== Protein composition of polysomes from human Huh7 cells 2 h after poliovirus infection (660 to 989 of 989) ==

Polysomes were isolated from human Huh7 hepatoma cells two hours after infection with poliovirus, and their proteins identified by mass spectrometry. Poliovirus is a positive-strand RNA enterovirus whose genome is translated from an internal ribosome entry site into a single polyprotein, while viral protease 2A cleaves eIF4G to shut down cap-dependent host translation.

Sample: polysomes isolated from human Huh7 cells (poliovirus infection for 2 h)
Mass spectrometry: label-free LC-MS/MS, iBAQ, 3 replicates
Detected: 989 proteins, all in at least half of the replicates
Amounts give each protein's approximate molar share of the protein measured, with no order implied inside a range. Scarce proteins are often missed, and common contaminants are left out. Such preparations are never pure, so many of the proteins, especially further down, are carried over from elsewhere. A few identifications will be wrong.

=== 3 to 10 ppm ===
AATF	annotated in: nucleus and nucleolus
ABHD3	annotated in: membrane
ACADVL/COMP	annotated in: mitochondrion
AGO2/AGO3	annotated in: cytoplasm and p-body
AHR	annotated in: cytoplasm and nucleus
AKAP17A	annotated in: nucleus
ALCAM	annotated in: cell membrane and cell projection
ALDH3A2	annotated in: microsome membrane and endoplasmic reticulum
ANXA4	annotated in: zymogen granule membrane
AP2A1/AP2A2	annotated in: cell membrane and membrane
APMAP	annotated in: membrane
ARPC1B	annotated in: cytoplasm and cytoskeleton
ATL2	annotated in: endoplasmic reticulum
ATP1B1	annotated in: cell membrane and apical cell membrane
BUB3	annotated in: nucleus and chromosome
CAAP1
CALM2
CAND1	annotated in: cytoplasm and nucleus
CCT3	annotated in: cytoplasm
CCT7	annotated in: cytoplasm
CDK12	annotated in: nucleus
CEBPZ	annotated in: nucleus
CIRBP	annotated in: nucleus and nucleoplasm
CLTA	annotated in: cytoplasmic vesicle membrane and membrane
CLTC	annotated in: cytoplasmic vesicle membrane and membrane
CNFN	annotated in: cytoplasm
COL18A1	annotated in: secreted and extracellular space
COPB1	annotated in: cytoplasm and Golgi
CRYZ	annotated in: cytoplasm
CSNK1D/IDH2	annotated in: cytoplasm and nucleus
CTSA	annotated in: lysosome
CTTN	annotated in: cytoplasm and cytoskeleton
DDX41	annotated in: nucleus and cytoplasm
DDX46	annotated in: nucleus and cajal body
DDX47	annotated in: nucleus and nucleolus
DPM1	annotated in: endoplasmic reticulum
EIF2B4	annotated in: cytoplasm and cytosol
EIF2S2	annotated in: cytoplasm and cytosol
EIF3H	annotated in: cytoplasm
EIF5B	annotated in: cytoplasm
EPB41L5	annotated in: cytoplasm and cell junction
FASN	annotated in: cytoplasm and melanosome
FLNC	annotated in: cytoplasm and membrane
FXR1	annotated in: cytoplasm and cytoplasmic ribonucleoprotein granule
GANAB	annotated in: endoplasmic reticulum and Golgi
GEMIN4	annotated in: cytoplasm and nucleus
GGCX	annotated in: endoplasmic reticulum
GLB1	annotated in: lysosome and cytoplasm
GLIS2	annotated in: nucleus and cytoplasm
GNAT1	annotated in: cell projection and cilium
HDAC1	annotated in: nucleus
HOXA4/TFAM	annotated in: nucleus
HSD17B12	annotated in: endoplasmic reticulum
HSP90B1	annotated in: endoplasmic reticulum and sarcoplasmic reticulum lumen
IKBIP	annotated in: endoplasmic reticulum
ILVBL	annotated in: endoplasmic reticulum
IPO4	annotated in: cytoplasm and nucleus
ISG20L2	annotated in: nucleus and nucleolus
KIF23	annotated in: nucleus and cytoplasm
KPNA3	annotated in: cytoplasm and nucleus
KPNB1	annotated in: cytoplasm and nucleus
LAMP1	annotated in: lysosome and endosome membrane
LAMTOR2	annotated in: late endosome membrane and lysosome
LMNA	annotated in: nucleus and nucleoplasm
LPGAT1	annotated in: endoplasmic reticulum
LRRC47
LRRFIP1	annotated in: nucleus and cytoplasm
MAGT1	annotated in: cell membrane and endoplasmic reticulum
MAK16	annotated in: nucleus and nucleolus
MAP3K20	annotated in: cytoplasm and nucleus
MAP6D1	annotated in: Golgi and cytoplasm
MCM3	annotated in: nucleus and chromosome
MCM6	annotated in: nucleus and chromosome
MDC1	annotated in: nucleus and chromosome
MKI67	annotated in: chromosome and nucleus
MVB12A	annotated in: cytoplasm and nucleus
MYH10	annotated in: cell projection and lamellipodium
NACA	annotated in: cytoplasm and nucleus
NDUFV1/TSC2	annotated in: mitochondrion
NIPSNAP1	annotated in: mitochondrion
NOL10	annotated in: nucleus and nucleolus
NSD2	annotated in: nucleus and chromosome
NUP93	annotated in: nucleus and nuclear pore complex
NUTF2	annotated in: cytoplasm and cytosol
PBXIP1	annotated in: cytoplasm and cytoskeleton
PFN1	annotated in: cytoplasm and cytoskeleton
PHGDH
PIGU	annotated in: endoplasmic reticulum
POLR2H	annotated in: nucleus and nucleolus
POR	annotated in: endoplasmic reticulum
PRP4K	annotated in: nucleus and chromosome
PSAP	annotated in: lysosome and secreted
PSMC4	annotated in: cytoplasm and nucleus
PTBP3
RAB14	annotated in: recycling endosome and early endosome membrane
RAB1A	annotated in: Golgi and endoplasmic reticulum
RAD17/ATP5PD	annotated in: nucleus and chromosome
RAP1B/RAP1BL	annotated in: cell membrane and cytoplasm
RBBP6	annotated in: nucleus and nucleolus
RBBP7	annotated in: nucleus
RBM15	annotated in: nucleus and nucleoplasm
RCC1	annotated in: nucleus and chromosome
RFC3	annotated in: nucleus
RFC5	annotated in: nucleus
RUVBL2	annotated in: nucleus and nucleoplasm
SCFD1	annotated in: cytoplasm and endoplasmic reticulum
SFXN1	annotated in: mitochondrion
SLC25A11	annotated in: mitochondrion
SLC25A24	annotated in: mitochondrion
SLC26A3/MDH2	annotated in: apical cell membrane and membrane
SLC30A2	annotated in: cytoplasmic vesicle and secretory vesicle membrane
SLC6A20	annotated in: apical cell membrane
SNRPA1	annotated in: nucleus
SRP68	annotated in: cytoplasm and nucleus
SRP72	annotated in: cytoplasm and endoplasmic reticulum
SRPRA	annotated in: endoplasmic reticulum
TAF4	annotated in: nucleus
TAF5	annotated in: nucleus
TARBP2	annotated in: cytoplasm and perinuclear region
TBL3	annotated in: nucleus and nucleolus
TCAF1	annotated in: cell membrane
TCERG1	annotated in: nucleus
TCIRG1	annotated in: membrane
TCP1	annotated in: cytoplasm and cytosol
TENT4B	annotated in: nucleus and nucleolus
THOC7	annotated in: cytoplasm and nucleus
TM9SF4	annotated in: membrane and Golgi
TNPO1	annotated in: cytoplasm and nucleus
TPR	annotated in: nucleus and nuclear pore complex
TRIM56	annotated in: cytoplasm
TRMT1L	annotated in: nucleus and nucleolus
TWNK/IL4I1	annotated in: mitochondrion
U2AF1/SPTBN1	annotated in: nucleus
U2SURP	annotated in: nucleus
UBR2	annotated in: nucleus and chromosome
UTP18	annotated in: nucleus and nucleolus
UTP3	annotated in: nucleus and nucleolus
WDR36	annotated in: nucleus and nucleolus
WDR77	annotated in: nucleus and cytoplasm
WFS1	annotated in: endoplasmic reticulum and cytoplasmic vesicle
XPO1	annotated in: cytoplasm and nucleus
YTHDF2	annotated in: cytoplasm and cytosol
ZNF638	annotated in: nucleus
ZNF648	annotated in: nucleus

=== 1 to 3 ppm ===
ABCB6/BPIFA1	annotated in: cell membrane and mitochondrion
ABCF2
ADAM9	annotated in: cell membrane and secreted
AGRN/PLOD2	annotated in: secreted and extracellular space
AHCTF1	annotated in: cytoplasm and nucleus
ANXA5
ANXA9
AP2B1	annotated in: cell membrane and membrane
AP2M1	annotated in: cell membrane and membrane
AP3B1	annotated in: cytoplasmic vesicle and clathrin-coated vesicle membrane
API5	annotated in: nucleus and cytoplasm
ARPC2	annotated in: cytoplasm and cytoskeleton
ATP2B1	annotated in: cell membrane and basolateral cell membrane
BMS1	annotated in: nucleus and nucleolus
BOP1	annotated in: nucleus and nucleolus
CALR	annotated in: endoplasmic reticulum and cytoplasm
CCAR2	annotated in: nucleus and cytoplasm
CFAP20	annotated in: nucleus and cytoplasm
CLPTM1	annotated in: membrane
CLU	annotated in: secreted and cytoplasm
CNN2
CPSF2	annotated in: nucleus
CPSF7	annotated in: nucleus and cytoplasm
CTNNB1	annotated in: cytoplasm and nucleus
CTPS1	annotated in: cytoplasm and cytosol
CWC22	annotated in: nucleus
CYB5R3/GSR	annotated in: endoplasmic reticulum and mitochondrion
DBN1	annotated in: cytoplasm and cell projection
DDX1	annotated in: nucleus and cytoplasm
DDX49	annotated in: nucleus and nucleolus
DHX37	annotated in: nucleus and nucleolus
DNAJC10	annotated in: endoplasmic reticulum
DNAJC11	annotated in: mitochondrion
DPP3	annotated in: cytoplasm and cytosol
DPYSL3	annotated in: cytoplasm and cell projection
DSTN
DYNC1H1	annotated in: cytoplasm and cytoskeleton
DYNC1LI1	annotated in: cytoplasm and chromosome
EMC1	annotated in: endoplasmic reticulum
FKBP4	annotated in: cytoplasm and cytosol
FNDC3B	annotated in: membrane
GALNT2	annotated in: Golgi and secreted
GCHFR/PRDX3	annotated in: nucleus and cytoplasm
GCN1	annotated in: cytoplasm
GGH	annotated in: secreted and extracellular space
GLRX3	annotated in: cytoplasm and cytosol
GOPC/MRPL47	annotated in: cytoplasm and Golgi
GTF2I	annotated in: cytoplasm and nucleus
GTF3A	annotated in: nucleus
HADHB/MFAP4	annotated in: mitochondrion and endoplasmic reticulum
HBQ1/ACAA1
HDAC2	annotated in: nucleus and cytoplasm
HNRNPH3	annotated in: nucleus
HSDL2	annotated in: peroxisome and mitochondrion
IL2RG	annotated in: cell membrane and cell surface
IQGAP1	annotated in: cell membrane and nucleus
ITGAV	annotated in: cell membrane and cell junction
ITGB1	annotated in: cell membrane and cell projection
KLHL22	annotated in: cytoplasm and cytosol
KPNA6
LAMB1	annotated in: secreted and extracellular space
LARP7	annotated in: nucleus and nucleoplasm
LIFR	annotated in: cell membrane and secreted
LMF2	annotated in: endoplasmic reticulum
MAP7D1	annotated in: cytoplasm and cytoskeleton
ME1	annotated in: cytoplasm
MIXL1	annotated in: nucleus
MOGS	annotated in: endoplasmic reticulum
MORC2	annotated in: nucleus and cytoplasm
MSH6	annotated in: nucleus and chromosome
MTA2	annotated in: nucleus
MYO6	annotated in: Golgi and nucleus
NCBP1	annotated in: nucleus and cytoplasm
NCLN	annotated in: endoplasmic reticulum
NOC2L	annotated in: nucleus and nucleoplasm
NOC4L	annotated in: nucleus and nucleolus
NOP9
NUP188	annotated in: nucleus and nuclear pore complex
P4HA2	annotated in: endoplasmic reticulum
P4HB	annotated in: endoplasmic reticulum and melanosome
PABPC5	annotated in: cytoplasm and mitochondrion
PAXBP1	annotated in: nucleus
PCYOX1	annotated in: lysosome
PDCD6IP	annotated in: cytoplasm and cytosol
PDIA3	annotated in: endoplasmic reticulum and melanosome
PDIA6	annotated in: endoplasmic reticulum and cell membrane
PDZD7	annotated in: cell projection and cilium
PIGT	annotated in: endoplasmic reticulum
PLIN3	annotated in: lipid droplet and endosome membrane
PNKP	annotated in: nucleus and chromosome
PRC1	annotated in: nucleus and cytoplasm
PRDX6	annotated in: cytoplasm and lysosome
PRKCH	annotated in: cytoplasm
PSMC1	annotated in: cytoplasm and nucleus
PSMC3	annotated in: cytoplasm and nucleus
PSMD3
PTBP2	annotated in: nucleus
PTPRF	annotated in: membrane
PWP2	annotated in: nucleus and nucleolus
PYCR2	annotated in: cytoplasm and mitochondrion
RAD23B	annotated in: nucleus and cytoplasm
RANGAP1	annotated in: cytoplasm and nucleus
RNF2	annotated in: nucleus and cytoplasm
RTRAF	annotated in: nucleus and cytoplasm
SCRIB	annotated in: cell membrane and cell junction
SEPTIN7	annotated in: cytoplasm and chromosome
SF1	annotated in: nucleus
SMARCA4	annotated in: nucleus
SMARCA5	annotated in: nucleus and chromosome
SMARCE1	annotated in: nucleus
SMPD4	annotated in: endoplasmic reticulum and Golgi
SNW1	annotated in: nucleus
SON	annotated in: nucleus
SQLE	annotated in: microsome membrane and endoplasmic reticulum
SUGP2	annotated in: nucleus
SYNE1	annotated in: nucleus and cytoplasm
TEX10	annotated in: nucleus and nucleoplasm
TM9SF3	annotated in: membrane
TMED4	annotated in: endoplasmic reticulum
TMEM126A	annotated in: mitochondrion
TOP2A	annotated in: cytoplasm and nucleus
TRAF1
TRIM28	annotated in: nucleus
TRIP12	annotated in: nucleus and nucleoplasm
TRMT10C	annotated in: mitochondrion
TRPM8	annotated in: cell membrane and membrane raft
TUBB2A	annotated in: cytoplasm and cytoskeleton
UGDH
UMOD	annotated in: apical cell membrane and basolateral cell membrane
USP15	annotated in: cytoplasm and nucleus
VCL	annotated in: cell membrane and cell junction
VSIR	annotated in: cell membrane
WDR3	annotated in: nucleus and nucleolus
ZC3H7A	annotated in: nucleus
ZNF341	annotated in: nucleus

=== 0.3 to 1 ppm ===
AP1G1	annotated in: Golgi and cytoplasmic vesicle
APOD/ALDH2	annotated in: secreted
ASIP	annotated in: secreted
CHD4	annotated in: nucleus and cytoplasm
CLASP2	annotated in: cytoplasm and cytoskeleton
CLGN	annotated in: endoplasmic reticulum
COL4A2	annotated in: secreted and extracellular space
CPSF1	annotated in: nucleus and nucleoplasm
DNASE2	annotated in: lysosome
EGFR	annotated in: cell membrane and endoplasmic reticulum
EZR	annotated in: apical cell membrane and cell projection
GIGYF2
GNB1L	annotated in: cytoplasm and nucleus
GTF3C3	annotated in: nucleus
INTS1	annotated in: nucleus
IQGAP3
KIAA2013	annotated in: membrane
LAMA5	annotated in: secreted and extracellular space
MDN1	annotated in: nucleus and nucleolus
NMT1	annotated in: cytoplasm and cytosol
NSUN2	annotated in: nucleus and nucleolus
PDGFRB/DLD	annotated in: cell membrane and cytoplasmic vesicle
PDS5A	annotated in: nucleus
PFAS	annotated in: cytoplasm
PIR	annotated in: nucleus and cytoplasm
POLR1A	annotated in: nucleus and nucleolus
POLR1B	annotated in: nucleus and nucleolus
RANBP2	annotated in: nucleus and nuclear pore complex
RIF1	annotated in: nucleus and chromosome
TAF1	annotated in: nucleus
TKT
TNPO3	annotated in: nucleus and cytoplasm
TOMM70	annotated in: mitochondrion
TPP2	annotated in: cytoplasm and nucleus
UBAC2	annotated in: endoplasmic reticulum
UGGT1	annotated in: endoplasmic reticulum
UGP2	annotated in: cytoplasm
ZC3H14	annotated in: nucleus and cytoplasm
ZC3H4	annotated in: chromosome

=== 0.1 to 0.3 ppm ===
AHNAK	annotated in: nucleus
DICER1	annotated in: cytoplasm and perinuclear region
DMD	annotated in: cell membrane and sarcolemma
GTF3C1	annotated in: nucleus
HEATR1	annotated in: nucleus and nucleolus
HUWE1	annotated in: cytoplasm and nucleus
PDCD1/PDK1	annotated in: cell membrane
PDIA4	annotated in: endoplasmic reticulum and melanosome
POLR2A	annotated in: nucleus and cytoplasm

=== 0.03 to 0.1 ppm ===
DST	annotated in: cytoplasm and cytoskeleton
HERC2	annotated in: cytoplasm and cytoskeleton
TTN	annotated in: cytoplasm and nucleus